Arabidopsis thaliana LIS U4/U6 small nuclear ribonucleoprotein PRP4-like protein

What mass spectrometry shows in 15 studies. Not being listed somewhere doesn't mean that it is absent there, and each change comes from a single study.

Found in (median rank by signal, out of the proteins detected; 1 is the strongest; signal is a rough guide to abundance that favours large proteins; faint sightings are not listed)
- mature pollen	no. 1800 of 3700 (1 study)
- cell suspension culture	no. 2600 of 4800 (1 study)
- seedling	no. 3100 of 5800 (3 studies, 2500 to 3300)
- seed	no. 4400 of 7800 (1 study)
- root	no. 4700 of 7600 (3 studies, 3100 to 4900)
- whole plant	no. 5600 of 8400 (2 studies, 4100 to 7200)

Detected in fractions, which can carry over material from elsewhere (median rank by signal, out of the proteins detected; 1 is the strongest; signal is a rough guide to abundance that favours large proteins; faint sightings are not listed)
- cell suspension culture, soluble fraction	no. 1400 of 6000 (1 study)

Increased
- Arabidopsis thaliana suspension cell cultures | phosphate vs phosphate-starved | 1.7x (n=4)
- Arabidopsis thaliana suspension cell cultures | phosphate vs phosphite | 1.5x (n=4)
- leaves of mature rosette of Arabidopsis thaliana | ciaf1-1 mutant vs wild type Col-0 | 1.4x (n=2)

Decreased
- Arabidopsis thaliana Col-0 plants | nitrogen starvation vs control with nitrogen | 2.4x (n=4)
- Arabidopsis thaliana plants | carbon starvation vs control with carbon, in atg5 knockout | 2x (n=4)
- Arabidopsis thaliana plants | carbon starvation vs control with carbon, in atg7 knockout | 3x (n=4)
- Arabidopsis thaliana plants | nitrogen starvation vs control with nitrogen, in atg7 knockout | 2.2x (n=4)
- Arabidopsis thaliana plants | carbon starvation vs control with carbon, in atg8 nine-gene mutant | 3.7x (n=4)

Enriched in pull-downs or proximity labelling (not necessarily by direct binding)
- streptavidin pull-downs from biotin-treated Arabidopsis thaliana seedlings expressing TurboID fusions | RSB-TurboID pull-down vs YFP-TurboID control | 2.1x (n=3)